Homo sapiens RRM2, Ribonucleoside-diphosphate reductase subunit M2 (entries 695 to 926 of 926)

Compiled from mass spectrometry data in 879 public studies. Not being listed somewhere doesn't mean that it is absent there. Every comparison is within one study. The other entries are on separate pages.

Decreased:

- simvastatin (25 µM, 48 h) vs vehicle control — human HepG2 cells — quantified only in control (n=3, technical repeats)
- HK83 Δtle5 Δglh vs wild-type HK83, both with A. actinomycetemcomitans JP2 — immortalized human gingival keratinocyte HGEK-16 cells — 2.1-fold (n=6)
- ATRA (10 µM, 72 h) vs no ATRA, wild type — human HL-60 cells — quantified only in WT 72 h (n=2)
- sodium butyrate (0.5 mM, 5 days) vs undifferentiated — human HL-60 clone 15 cells — 1.9-fold (n=4)
- sodium butyrate plus IL-5 (5 days) vs undifferentiated — human HL-60 clone 15 cells — 1.8-fold (n=4)
- Torin2 (24 h) vs DMSO — human HMC3 microglial cells — 3.3-fold (n=3)
- CD44 siRNA knockdown vs control — human Hs578T breast cancer cells — 1.9-fold (n=3)
- miR-940 overexpression vs control pre-miR transfection — human HT-1080 fibrosarcoma cells — quantified only in control miR (n=4)
- RSL3 vs vehicle (DMSO) — human HT-1080 fibrosarcoma cells — 1.8-fold (n=3)
- PSTK knockout vs wild type, both treated with BSO — human HT-1080 cells — 1.9-fold (n=5)
- BSO vs untreated, in PSTK knockout cells — human HT-1080 cells — 1.8-fold (n=5)
- PHD2 and GSTP1 double knockout vs control — human HT29 colorectal cancer cells — 2-fold (n=3)
- 25 µM mitragynine (24 h) vs DMSO vehicle — human HT-29 colorectal adenocarcinoma cells — quantified only in vehicle control (n=5)
- 50 µM mitragynine (24 h) vs DMSO vehicle — human HT-29 colorectal adenocarcinoma cells — quantified only in vehicle control (n=5)
- ionizing radiation-induced senescence vs proliferating cells — human hTERT RPE-1 retinal pigment epithelial cells — 9.9-fold (n=4)
- MERS-CoV infection (24 h) vs mock — human Huh7 hepatoma cells — 1.5-fold (n=3)
- 10 mM FAC with copper vs untreated — human Huh7 hepatoma cells — 1.5-fold (n=4)
- Zika virus infection vs mock, in empty-vector control cells — human Huh7.5 hepatoma cells transduced with lentivirus — 3.9-fold (n=4)
- dengue virus 2 infection vs mock, in empty-vector control cells — human Huh7.5 hepatoma cells transduced with lentivirus — 6.4-fold (n=5)
- day 7 vs day 0 of differentiation — human imBMEP-A immortalized bone marrow erythroid progenitor cells — 13-fold (n=8)
- PHLDA1 silencing vs control shRNA — human IMR-32 neuroblastoma cells stably transduced with shRNA lentivirus — 2.1-fold (n=5)
- replicative senescent vs proliferative — NP-40-insoluble fraction of human IMR90 lung fibroblasts — 2.9-fold (n=4)
- replicative senescent vs proliferative, both ATP-supplemented — NP-40-insoluble fraction of human IMR90 lung fibroblasts — 2.9-fold (n=4)
- replicative senescent vs proliferative — NP-40-soluble fraction of human IMR90 lung fibroblasts — 3-fold (n=4)
- replicative senescent vs proliferative, both ATP-supplemented — NP-40-soluble fraction of human IMR90 lung fibroblasts — 2.7-fold (n=4)
- replicative senescent vs proliferative — total lysate of human IMR90 lung fibroblasts — 2.6-fold (n=4)
- Inflachromene (5 days) vs untreated — proliferative early-passage human IMR90 lung fibroblasts — 22-fold (n=3)
- DMAG-17 (3 days) vs untreated — proliferative early-passage human IMR90 lung fibroblasts — 2.7-fold (n=3)
- serum starvation (0.01% FBS, 1 day) vs complete medium — proliferative early-passage human IMR90 lung fibroblasts — 8.5-fold (n=3)
- hydrogen peroxide (2 h, lysed 24 h later) vs untreated — proliferative early-passage human IMR90 lung fibroblasts — 4.8-fold (n=3)
- replicative senescence vs proliferative cells — human IMR90 lung fibroblasts — 2.1-fold (n=4)
- replicative senescence vs proliferative — human IMR90 lung fibroblasts — 1.6-fold (n=4)
- replicative senescence vs proliferative, both treated with 8 uM Bortezomib for 4 h — human IMR90 lung fibroblasts — 1.5-fold (n=4)
- induced hepatocytes vs iPSCs, both control — induced hepatocytes differentiated from human iPSCs in culture vs human induced pluripotent stem cells — quantified only in iPSC control (n=5)
- Ngn2-induced neurons (18 days) vs hiPSCs — human hiPSC-derived Ngn2-induced neurons vs human hiPSCs — 20-fold (n=2)
- day 4 vs day 0 of neuronal differentiation — H9 human embryonic stem cells differentiating into induced neurons by NGN2 induction — 1.6-fold (n=2)
- day 8 vs day 0 of neuronal differentiation — H9 human embryonic stem cells differentiating into induced neurons by NGN2 induction — 1.6-fold (n=2)
- day 10 vs day 0 of neuronal differentiation — H9 human embryonic stem cells differentiating into induced neurons by NGN2 induction — 1.4-fold (n=2)
- day 12 vs day 0 of neuronal differentiation — H9 human embryonic stem cells differentiating into induced neurons by NGN2 induction — 1.5-fold (n=2)
- 9 days of differentiation vs undifferentiated iPSCs — human iPSC-derived NGN2-induced glial-free excitatory neurons (igNeurons) differentiated from iPSCs — 14-fold (n=3)
- day 14 of neuronal induction vs undifferentiated iPSCs — human iPSC-derived cells carrying doxycycline-inducible NGN2, cultured feeder-free — 16-fold (n=3)
- 2D monolayer vs 3D enteroid, both in organoid growth medium — human enteroid-derived intestinal epithelial cell monolayers vs human 3D intestinal enteroids — quantified only in 3D OGM (n=3)
- day 60 vs day 5 of maturation, wild type — human iPSC-derived cardiomyocytes — 9.7-fold (n=3)
- day 60 vs day 5 of maturation, cTnC D65A mutant — human iPSC-derived cardiomyocytes — 7.1-fold (n=3)
- iPSC-derived endothelial cells (day 21) vs undifferentiated iPSCs — human iPSC-derived endothelial cells vs human induced pluripotent stem cells — 4.8-fold (n=3)
- day 17 of differentiation vs day 0 — human induced pluripotent stem cells differentiated into keratinocytes in culture — 4.2-fold (n=5)
- day 7 of neuronal differentiation vs undifferentiated iPSCs — human KOLF2.1J iPSCs differentiated into neurons in culture — 6.1-fold (n=5)
- day 10 of neuronal differentiation vs undifferentiated iPSCs — human KOLF2.1J iPSCs differentiated into neurons in culture — 5.8-fold (n=5)
- day 14 of neuronal differentiation vs undifferentiated iPSCs — human KOLF2.1J iPSCs differentiated into neurons in culture — 5.1-fold (n=5)
- day 21 of neuronal differentiation vs undifferentiated iPSCs — human KOLF2.1J iPSCs differentiated into neurons in culture — 4.5-fold (n=5)
- day 28 of neuronal differentiation vs undifferentiated iPSCs — human KOLF2.1J iPSCs differentiated into neurons in culture — 3.3-fold (n=5)
- day 3 vs day 0 of doxycycline-induced NGN3 differentiation — human NGN3-inducible iPSC-derived neurons (NGN3m line) differentiated in culture — 1.6-fold (n=3)
- day 5 vs day 0 of doxycycline-induced NGN3 differentiation — human NGN3-inducible iPSC-derived neurons (NGN3m line) differentiated in culture — quantified only in Day 0 (n=3)
- day 5 vs day 3 of doxycycline-induced NGN3 differentiation — human NGN3-inducible iPSC-derived neurons (NGN3m line) differentiated in culture — quantified only in Day 3 (n=3)
- day 4 of differentiation vs day 0 iPSCs — human Ff-I01 iPSCs differentiated into hepatocyte-like cells in 2D culture — 6.3-fold (n=2)
- day 7 of differentiation vs day 0 iPSCs — human Ff-I01 iPSCs differentiated into hepatocyte-like cells in 2D culture — 9.7-fold (n=3)
- day 9 of differentiation vs day 0 iPSCs — human Ff-I01 iPSCs differentiated into hepatocyte-like cells in 2D culture — 5.2-fold (n=3)
- day 11 of differentiation vs day 0 iPSCs — human Ff-I01 iPSCs differentiated into hepatocyte-like cells in 2D culture — 14-fold (n=3); this study has 3 more such comparisons
- CTL019 CAR-T cells (3 days) vs no CAR-T cells, non-targeting control — human JeKo-1 mantle cell lymphoma cells with CRISPR activation — 2.5-fold (n=3)
- pitavastatin (24 h) vs DMSO, in BRAF-inhibitor resistant cells — human K029A melanoma cells — 2.5-fold (n=3)
- pitavastatin (24 h) vs DMSO, in LacZ-expressing cells — chronically BRAF-inhibitor adapted human K029A melanoma cells — 1.6-fold (n=3)
- PMA vs untreated, in SNORD98-inactivated cells — human K562 cells with SNORD98 gene inactivated — 1.7-fold (n=4)
- PMA vs untreated, in SNORD91A-inactivated cells — human K562 cells with SNORD91A gene inactivated — 2.2-fold (n=4)
- imatinib vs untreated in K562 — human K562 chronic myeloid leukemia cells and their imatinib-resistant derivative ImR — 1.6-fold (n=4)
- 10-fold excess cysteine vs complete medium (24 h) — human K562 cells — 1.8-fold (n=4)
- triciribine (24 h) vs DMSO (24 h) — human KASUMI-10 acute lymphoblastic leukemia cells — 1.4-fold (n=4)
- hypoxia (1% O2, 48 h) vs normoxia at day 20 — iPSC-derived kidney organoids at day 20 of differentiation — 1.9-fold (n=4)
- differentiation day 1 (24 h) vs proliferating myoblasts (day -1) — immortalized human KM155C25 skeletal muscle satellite cells — 4.5-fold (n=3)
- differentiation day 2 (48 h) vs proliferating myoblasts (day -1) — immortalized human KM155C25 skeletal muscle satellite cells — 6-fold (n=3)
- differentiation day 3 (72 h) vs proliferating myoblasts (day -1) — immortalized human KM155C25 skeletal muscle satellite cells — 6.3-fold (n=3)
- differentiation day 4 (96 h) vs proliferating myoblasts (day -1) — immortalized human KM155C25 skeletal muscle satellite cells — 6.2-fold (n=3)
- 10 nM R1881 vs ethanol vehicle — human LNCaP cells grown in charcoal-stripped serum medium — 4.8-fold (n=3)
- compound T (48 h) vs DMSO — human LNCaP cells — 7-fold (n=3)
- day 15 of differentiation vs day 0, wild type — human LUHMES cells differentiated towards neurons in culture — 7.2-fold (n=3)
- FGF4 (24 h) vs control — human MCF-7 breast cancer cells — 5.6-fold (n=3)
- STARD7 shRNA knockdown vs control shRNA — human MCF7 breast cancer cells — 3.7-fold (n=3)
- tamoxifen-resistant (TAMR) vs parental, both serum-starved and unstimulated — human MCF7 breast cancer cells — 1.6-fold (n=3)
- tamoxifen-resistant (TAMR) cells with 4-hydroxytamoxifen vs parental cells in normal medium — human MCF7 breast cancer cells — 1.7-fold (n=3)
- CD44 siRNA knockdown vs control — human MDA-MB-231 breast cancer cells — 1.7-fold (n=3)
- palbociclib (7 days) vs DMSO, in serum-containing medium — human MDA-MB-231 breast cancer cells — 4.2-fold (n=2)
- palbociclib (7 days) vs DMSO, serum-free medium for the last 24 h — human MDA-MB-231 breast cancer cells — 4.6-fold (n=3)
- palbociclib (7 days) vs DMSO — serum-free culture medium of human MDA-MB-231 breast cancer cells — 1.9-fold (n=3)
- day 2 vs day 0 of adipogenic induction, no inhibitor — human mesenchymal stem cells during induced adipogenic differentiation — 5.4-fold (n=3)
- doxycycline-induced EWSR1-FLI1 knockdown vs untreated — human MHH-ES-1 Ewing sarcoma cells with doxycycline-inducible EWSR1-FLI1 shRNA — 5.7-fold (n=3)
- JPH203 vs untreated — human MIA PaCa-2 pancreatic cancer cells — 2-fold (n=3)
- palbociclib (24 h) vs DMSO — human MM.1S multiple myeloma cells — 6.6-fold (n=2)
- YKL-06-102 (24 h) vs DMSO — human MM.1S multiple myeloma cells — 4.8-fold (n=2)
- dexamethasone vs solvent control — human MM1.S multiple myeloma cells — 2.6-fold (n=4)
- spironolactone 10 µM vs solvent control — human MM1.S multiple myeloma cells — 1.7-fold (n=4)
- dexamethasone plus spironolactone 10 µM vs solvent control — human MM1.S multiple myeloma cells — 4.1-fold (n=4)
- PMA (96 h) vs untreated — human MO3.13 oligodendroglial cell line — 2.1-fold (n=3)
- PMA vs untreated — human MO3.13 oligodendroglial cell line — 2.3-fold (n=3)
- 100 nM crenolanib vs DMSO control — human MOLM-14 acute myeloid leukemia cells — 1.9-fold (n=3)
- crenolanib plus HPI-1 combination vs DMSO control — human MOLM-14 acute myeloid leukemia cells — 2.8-fold (n=3)
- 100 nM crenolanib vs DMSO control — extracellular vesicles secreted by human MOLM-14 acute myeloid leukemia cells — 4.1-fold (n=3)
- 10 nM crenolanib plus 50 nM HPI-1 vs DMSO control — extracellular vesicles secreted by human MOLM-14 acute myeloid leukemia cells — 3.2-fold (n=3)
- day 10 vs day 1 of differentiation, with IGF1 — primary human myotubes differentiated in culture from skeletal muscle myoblasts in serum-free medium — quantified only in +IGF1 day 1 (n=4)
- ALKAL2 with lorlatinib vs ALKAL2 alone, 24 h — human NB1 neuroblastoma cells — 2.8-fold (n=2)
- IFN-γ (48 h) vs no IFN-γ, both with negative control siRNA — human NCI-H1944 lung adenocarcinoma cells — 1.6-fold (n=3)
- IFN-γ (48 h) vs no IFN-γ, both with PTP4A1 siRNA — human NCI-H1944 lung adenocarcinoma cells — 2.2-fold (n=3)
- TGF-beta (24 h) vs unstimulated — human NCI-H1975 lung carcinoma cells — quantified only in H1975 unstimulated (n=3)
- compound T (48 h) vs DMSO — human NCI-H660 cells — 1.5-fold (n=3)
- day 21 neural stem cells vs day 0 iPSCs — 3D neural stem cell spheroids derived from human SBAD2 iPSCs by neural induction vs human SBAD2 induced pluripotent stem cells — 2.2-fold (n=5)
- doxycycline-induced CDS2 knockout vs DMSO vehicle — human OMM2.5 uveal melanoma cells expressing Cas9 with a doxycycline-inducible CDS2 sgRNA — 3.6-fold (n=3)
- BCL2 inhibitor (72 h) vs DMSO — human high-grade serous ovarian cancer cells — 2.5-fold (n=3)
- PRLX-93936 (500 nM, 10 h) vs DMSO — human PANC-1 pancreatic cancer cells — 1.7-fold (n=3)
- RMC-7977 (24 h) vs DMSO — human PANC-1 pancreatic cancer cells — 1.6-fold (n=3)
- RMC-7977 (168 h) vs DMSO — human PANC-1 pancreatic cancer cells — 1.7-fold (n=3)
- sotorasib (3 days) vs DMSO — human pancreatic ductal adenocarcinoma cells — 1.8-fold (n=3)
- sotorasib (5 days) vs DMSO — human pancreatic ductal adenocarcinoma cells — 1.8-fold (n=3)
- day 59 duct-like organoids vs day 13 pancreatic progenitors — pancreatic cells differentiated in vitro from human embryonic stem cell line HUES8 — 1.3-fold (n=3)
- compound T (48 h) vs DMSO — human PC3 cells — 14-fold (n=3)
- β-boswellic acid (50 µM, 48 h) vs untreated — human PC-3 prostate cancer cells — 2.2-fold (n=3)
- doxycycline-induced EWSR1-FLI1 knockdown vs untreated — human POE Ewing sarcoma cells with doxycycline-inducible EWSR1-FLI1 shRNA — 1.7-fold (n=3)
- doxycycline-induced EWSR1-FLI1 knockdown vs untreated — human RD-ES Ewing sarcoma cells with doxycycline-inducible EWSR1-FLI1 shRNA — 3-fold (n=3)
- day 3 vs day 0 of neuronal induction, 2D culture — human ReNcell neural stem cells differentiated into neurons — 36-fold (n=2)
- day 8 vs day 0 of neuronal induction, 2D culture — human ReNcell neural stem cells differentiated into neurons — 11-fold (n=2)
- day 18 vs day 0 of neuronal induction, 2D culture — human ReNcell neural stem cells differentiated into neurons — 3.1-fold (n=2)
- day 3 vs day 0 of neuronal induction, 3D culture — human ReNcell neural stem cells differentiated into neurons — 7.5-fold (n=2); this study has 2 more such comparisons
- miR-195-5p mimic vs negative control mimic — human RKO colorectal cancer cells — 1.7-fold (n=3)
- miR-497-5p mimic vs negative control mimic — human RKO colorectal cancer cells — 1.9-fold (n=3)
- palbociclib 6 days vs 2 days — human RPE1 cells arrested in G1 with palbociclib — 1.7-fold (n=3)
- retinoic acid (7 days) vs vehicle — human SH-SY5Y neuroblastoma cells — quantified only in vehicle 7 d (n=3)
- differentiated vs undifferentiated, wild type — human SH-SY5Y neuroblastoma cells — 1.5-fold (n=3)
- retinoic acid in 10% FBS for 6 days vs undifferentiated — human SH-SY5Y neuroblastoma cells — 2.3-fold (n=3)
- retinoic acid then retinoic acid plus TPA in 10% FBS for 6 days vs undifferentiated — human SH-SY5Y neuroblastoma cells — 5.1-fold (n=3)
- retinoic acid in 3% FBS for 6 days vs undifferentiated — human SH-SY5Y neuroblastoma cells — 1.9-fold (n=3)
- retinoic acid then retinoic acid plus TPA in 3% FBS for 6 days vs undifferentiated — human SH-SY5Y neuroblastoma cells — 3.5-fold (n=3)
- differentiation for 10 days vs undifferentiated, wild type — human SH-SY5Y neuroblastoma cells — 28-fold (n=3)
- 10-fold excess cysteine vs complete medium (24 h) — human SKBR3 cells — 1.6-fold (n=3)
- doxycycline-induced EWSR1-FLI1 knockdown vs untreated — human SK-ES-1 Ewing sarcoma cells with doxycycline-inducible EWSR1-FLI1 shRNA — 1.8-fold (n=3)
- 8 days vs 0 min of differentiation — human pluripotent stem cells differentiating into cerebral organoids — 1.4-fold (n=4)
- FB23-2 (8 µM, 24 h) vs DMSO — patient-derived SU-DIPGXIII diffuse midline glioma cells — quantified only in DMSO control (n=3)
- hypoxia vs normoxia, both at pH 6.4 — human SW1222 colorectal cancer cells — 2.4-fold (n=3)
- acidic pH 6.4 vs pH 7.4, both in hypoxia — human SW1222 colorectal cancer cells — 2.8-fold (n=3)
- SW620 vs SW480 cells — human SW620 colorectal adenocarcinoma cells vs human SW480 colorectal adenocarcinoma cells — 1.6-fold (n=3)
- Pladienolide B (1.5 nM, 48 h) vs untreated — human SW620 colorectal adenocarcinoma cells — 1.5-fold (n=3)
- GPX1 shRNA knockdown vs non-targeting control shRNA — human T-5H-FC#1 myxoid liposarcoma model cells transduced with lentiviral shRNA, grown as adherent monolayer cultures — 1.6-fold (n=3)
- day 90 vs day 60 — intact dorsal forebrain-enriched telencephalic organoids grown from human H9 embryonic stem cells — 1.3-fold (n=3)
- 20 nm ammonium gold nanoparticles (15 µg/mL, 24 h) vs untreated — undifferentiated human THP-1 monocytic cells — 5-fold (n=3)
- Semliki Forest virus infection vs mock — human THP-1 cells — 1.7-fold (n=4)
- PMA-differentiated M0 macrophages vs undifferentiated THP-1 monocytes — PMA-differentiated human THP-1 macrophages vs human THP-1 cells — 4-fold (n=3)
- fucoidan (50 µg/ml) vs no fucoidan, both M1-like polarized — PMA-differentiated human THP-1 macrophages — 2.3-fold (n=3)
- chloroquine vs untreated, both in MAP1LC3B knockout — small extracellular vesicles from human triple-negative breast cancer cells — 1.4-fold (n=2)
- Nutlin-3a (24 h) vs DMSO, in parental cells — human U2OS osteosarcoma cells — 4.7-fold (n=10)
- Nutlin-3a (24 h) vs DMSO, in RFX7 knock-out cells — human U2OS osteosarcoma cells — 6-fold (n=10)
- CPSF6 knockdown vs non-silencing control, both at 39 °C — human U-2 OS osteosarcoma cells — 1.5-fold (n=4)
- 32 °C vs 37 °C in non-silencing control cells — human U-2 OS osteosarcoma cells — 1.7-fold (n=4)
- prostratin vs untreated — human U937 promonocytic cells — 1.4-fold (n=3)
- TBXT-inhibiting DARPin D4 vs control DARPin E3_5, both with non-targeting sgRNA — human UM-Chor1 chordoma cells expressing Cas9 — 3-fold (n=3)
- TBXT-inhibiting DARPin D4 vs control DARPin E3_5, both with IGFBP3 knockout — human UM-Chor1 chordoma cells expressing Cas9 — 2.8-fold (n=3)
- stage T1 grade 2-3 vs stage Ta grade 1 tumours — urothelial bladder cancer tissue from patients — 2.7-fold (n=6)
- stage T2-T3 grade 3 vs stage Ta grade 1 tumours — urothelial bladder cancer tissue from patients — 2.2-fold (n=6)
- 100 mM ethanol for 48 h vs untreated — human VL-17A cells (HepG2 derivative overexpressing alcohol dehydrogenase and CYP2E1) — 2.8-fold (n=5)
- TA shRNA knockdown vs no knockdown, both with doxycycline for 9 days — human WaGa Merkel cell carcinoma cells — 7-fold (n=3)
- aging vs control — human WI-38 fibroblast cells — 7.4-fold

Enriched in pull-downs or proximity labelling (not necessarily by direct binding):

- BirA-ADAR1 p150 vs BirA-GFP, both interferon alpha 2a treated — BioID proximity-labeling pull-downs from human Flp-In T-REx 293 cells — quantified only in p150 IFN (n=3)
- BirA*-FLAG-HDLBP induced (doxycycline) vs uninduced, both with biotin — streptavidin pull-downs of biotinylated proteins from human HEK293 Flp-In T-REx cells carrying BirA*-FLAG-HDLBP — quantified only in HDLBP BioID (n=2)
- HA-miniTurboID-DPP9 pull-down vs DPP9 knockout cells without bait — streptavidin pull-downs of biotinylated proteins from human HEK293 DPP9 knockout Flp-In T-REx cells — quantified only in mTB-DPP9 bait (n=3)
- anti-CCT3 IP vs mock IgG IP, cytoplasmic fraction — pull-downs from the cytoplasmic fraction of DSP-crosslinked human HEK293-F cells — 4.8-fold (n=4)
- anti-CCT3 IP vs mock IgG IP, nuclear fraction — pull-downs from the nuclear fraction of DSP-crosslinked human HEK293-F cells — quantified only in nucleus CCT3 (n=4)
- TurboID::SQSTM1 pull-down vs TurboID alone — streptavidin pull-downs of biotinylated proteins from human HEK-293T cells transduced with lentiviral constructs — 4.5-fold (n=4)
- AKAP2 pull-down vs empty vector pull-down — Strep-Tactin pull-downs from human HEK293T cells — 2.9-fold (n=3)
- Kv1.3-TurboID fusion pull-down vs non-TurboID control pull-down — streptavidin pull-downs of biotinylated proteins from human Jurkat T cells — quantified only in Kv1.3-TurboID (n=3)
- BirA*-KRasG12V pull-down vs BirA* alone, cells on plastic dishes — streptavidin pull-downs from a human pancreatic cell line (KP4, Suit-2 or h6c7) expressing BirA* constructs — 4.9-fold (n=3)
- GFP-VPS4a pull-down vs GFP control pull-down — anti-GFP pull-downs from human U2OS cells — quantified only in VPS4a bait (n=3)

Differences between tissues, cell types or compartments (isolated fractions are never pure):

- late vs early endosomes, infected without amphotericin B — Homo sapiens A549 cells — 1.5-fold higher (n=3)
- immune-enriched vs tumor-enriched cellular neighborhood — archival FFPE triple-negative breast cancer tissue, laser-microdissected cellular neighborhoods — 3.8-fold lower (n=4)
- nucleus vs cytoplasm in mock-infected cells — Homo sapiens cultured cells — 3.8-fold lower (n=4)
- cultured fibroblasts vs cultured keratinocytes — Homo sapiens — 4.8-fold lower (n=5)
- supermeres vs extracellular vesicle pellet, 2D culture — conditioned medium of human DiFi colorectal cancer cells — 6.9-fold higher (n=3)
- supermeres vs extracellular vesicle pellet, 3D culture — conditioned medium of human DiFi colorectal cancer cells — 4.7-fold higher (n=3)
- fibroblasts vs embryonic stem cells — Homo sapiens — 2.6-fold lower (n=3)
- fibroblasts vs iPSCs — Homo sapiens — 1.9-fold lower (n=3)
- foreskin fibroblasts vs H9 embryonic stem cells — Homo sapiens — 1.7-fold lower (n=3)
- foreskin fibroblasts vs HS980 embryonic stem cells — Homo sapiens — 1.8-fold lower (n=3)
- immortalized HCMEC/D3 cells vs primary HBMVEC — Homo sapiens — 1.7-fold higher (n=3)
- nuclear fraction vs cytoplasmic fraction — Homo sapiens HEK293F cells — 4.3-fold lower (n=4)
- HLE cells vs PH5CH hepatocytes — Homo sapiens — 1.9-fold higher (n=3)
- HUVECs vs iPSCs — Homo sapiens — 1.9-fold lower (n=3)
- KURAMOCHI vs NIHOVCAR3 cells — Homo sapiens — 3.7-fold lower (n=6)
- KURAMOCHI vs CAOV3 cells — Homo sapiens — 2.5-fold lower (n=6)
- low-density vs normal-density neutrophils, both from G-CSF-treated donors — Homo sapiens — quantified only in G-CSF LDN (n=6)
- MoVes vs small EVs — extracellular vesicles from human MDA-MB-231 breast cancer cells — 2.7-fold higher (n=3)
- nucleus vs whole cell input — human neural stem cells — 3.4-fold lower (n=4)
- nucleus vs cytosol — human neural stem cells — 4.3-fold lower (n=4)
- hSYN1::dTomato+ neurons vs SOX2::EGFP+ progenitors at day 40 — Homo sapiens — 2.6-fold lower (n=3)
- hSYN1::dTomato+ neurons vs SOX2::EGFP+ progenitors at day 60 — Homo sapiens — 2.1-fold lower (n=3)
- hSYN1::dTomato+ neurons vs SOX2::EGFP+ progenitors at day 90 — Homo sapiens — 2-fold lower (n=3)
- hSYN1::dTomato+ neurons vs SOX2::EGFP+ progenitors at day 120 — Homo sapiens — 2.6-fold lower (n=3)
- PC3 vs 22RV1 cells, both vehicle controls in full medium — Homo sapiens — 2.5-fold higher (n=2)
- RKO cells vs iPSCs — Homo sapiens — 2-fold higher (n=3)
- extracellular vesicles vs whole cell lysate — Homo sapiens trophectoderm stem cells — 3.6-fold lower (n=6)

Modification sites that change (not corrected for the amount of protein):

- K204 acetylation (P31350): HDAC3 knockout with catalytically inactive HDAC3 vs wild type — human HAP1 cells — 1.4-fold lower (n=3)
- K364 acetylation (P31350): HDAC3 knockout with catalytically inactive HDAC3 vs wild type — human HAP1 cells — 1.6-fold lower (n=3)
- S20 phosphorylation (P31350): CT45 siRNA vs control siRNA, untreated — human 59M ovarian cancer cells — 2.2-fold lower (n=4)
- S20 phosphorylation (P31350): CT45 siRNA vs control siRNA, carboplatin — human 59M ovarian cancer cells — 1.7-fold lower (n=4)
- S20 phosphorylation (P31350): 10% serum (10 min) vs untreated — human cardiac myocytes (HCM) in culture — 2.1-fold lower (n=4)
- S20 phosphorylation (P31350): orthochromatic stage vs polychromatophilic stage — FACS-sorted erythroid cells from in vitro differentiation of human CD34+ hematopoietic stem and progenitor cells — 6.4-fold lower (n=4)
- S20 phosphorylation (P31350): MRTX1257 (24 h) vs DMSO — human NCI-H358 lung cancer cells — 2.8-fold lower (n=4)
- S20 phosphorylation (P31350): 10% serum (10 min) vs untreated — human HaCaT cells — 3.1-fold lower (n=4)
- S20 phosphorylation (P31350): monkeypox virus infection (24 h) vs mock — human foreskin fibroblast HFF-1 cells — 1.8-fold higher (n=5)
- S20 phosphorylation (P31350): activation for 18 h vs unstimulated — human Jurkat T cells — 1.8-fold lower (n=3)
- S20 phosphorylation (P31350): MRTX1257 (24 h) vs DMSO — human MIA PaCa-2 pancreatic cancer cells — 3.8-fold lower (n=4)
- S20 phosphorylation (P31350): 10% serum (10 min) vs untreated — human ML-1 cells — 2.3-fold lower (n=4)
- S20 phosphorylation (P31350): z-VAD-FMK added to carfilzomib vs carfilzomib alone — human MM.1S multiple myeloma cells — 2.3-fold lower (n=3)
- S20 phosphorylation (P31350): lapatinib (24 h) vs DMSO — human OE19 oesophageal adenocarcinoma cells — 2.9-fold lower (n=3)
- S20 phosphorylation (P31350): copanlisib (24 h) vs vehicle control (24 h) — human pancreatic ductal adenocarcinoma cells — 3.1-fold lower (n=3)
- S20 phosphorylation (P31350): copanlisib plus subasumstat (24 h) vs vehicle control (24 h) — human pancreatic ductal adenocarcinoma cells — 3.3-fold lower (n=3)
- S20 phosphorylation (P31350): okadaic acid vs untreated — human retinal pigment epithelial cells — 2.3-fold lower (n=3)
- S20 phosphorylation (P31350): DYRK1B-SFB overexpression (doxycycline, 36 h) vs DYRK1B control line — human RPE1 epithelial cells — quantified only in control line (n=2)
- S20 phosphorylation (P31350): DYRK1A(WT)-SFB overexpression vs parental — human RPE-1 retinal pigment epithelial cells — 7.8-fold lower (n=4)
- S20 phosphorylation (P31350): kinase-dead DYRK1A(K188R)-SFB vs wild-type DYRK1A-SFB overexpression — human RPE-1 retinal pigment epithelial cells — 7.5-fold higher (n=4)
- S20 phosphorylation (P31350): SCF (8 min) vs untreated — human skin-derived mast cells cultured from skin — 2.7-fold lower (n=3)
- S20 phosphorylation (P31350): 8 days vs 0 min of differentiation — human pluripotent stem cells differentiating into cerebral organoids — 1.4-fold lower (n=4)
- S20 phosphorylation (P31350): MRTX1257 (24 h) vs DMSO — human SW837 colorectal cancer cells — 1.9-fold lower (n=4)
- S26 phosphorylation (P31350): vvDD-IL2 vaccinia virus infection vs mock — human PANC-1 pancreatic carcinoma cells — 1.7-fold higher (n=4)
- T33 phosphorylation (P31350): 30 min anti-IgM stimulation vs unstimulated, both with DMSO solvent — human BL-2 Burkitt lymphoma cells — 2.3-fold lower (n=2)
- T33 phosphorylation (P31350): orthochromatic stage vs polychromatophilic stage — FACS-sorted erythroid cells from in vitro differentiation of human CD34+ hematopoietic stem and progenitor cells — 1.9-fold higher (n=4)
- T33 phosphorylation (P31350): MRTX1257 (24 h) vs DMSO — human NCI-H358 lung cancer cells — 1.9-fold lower (n=4)
- T33 phosphorylation (P31350): Salmonella infection (30 min) vs uninfected — human HCT116 cells — 3.1-fold lower (n=3)
- T33 phosphorylation (P31350): Salmonella infection (2 h) vs uninfected — human HCT116 cells — 2.9-fold lower (n=3)
- T33 phosphorylation (P31350): P3H1 siRNA vs control siRNA — human MIA PaCa-2 pancreatic cancer cells — 12-fold higher (n=3)
- T33 phosphorylation (P31350): vvDD-IL2 vaccinia virus infection vs mock — human PANC-1 pancreatic carcinoma cells — 1.4-fold lower (n=4)
- T33 phosphorylation (P31350): copanlisib (24 h) vs vehicle control (24 h) — human pancreatic ductal adenocarcinoma cells — 2.3-fold lower (n=3)
- T33 phosphorylation (P31350): copanlisib plus subasumstat (24 h) vs vehicle control (24 h) — human pancreatic ductal adenocarcinoma cells — 2.4-fold lower (n=3)
- T33 phosphorylation (P31350): okadaic acid vs untreated — human retinal pigment epithelial cells — 1.6-fold higher (n=3)
- T33 phosphorylation (P31350): 4 days vs 0 min of differentiation — human pluripotent stem cells differentiating into cerebral organoids — 1.6-fold lower (n=4)
- T33 phosphorylation (P31350): 8 days vs 0 min of differentiation — human pluripotent stem cells differentiating into cerebral organoids — 1.6-fold lower (n=4)
- T33 phosphorylation (P31350): LB-100 (4 µM, 12 h) vs untreated — human SW-480 colorectal adenocarcinoma cells — 1.7-fold higher (n=4)
- T33 phosphorylation (P31350): MRTX1257 (24 h) vs DMSO — human SW837 colorectal cancer cells — 1.8-fold lower (n=4)
- Y369 phosphorylation (P31350): 30 min anti-IgM stimulation vs unstimulated, both with DMSO solvent — human BL-2 Burkitt lymphoma cells — 3-fold higher (n=2)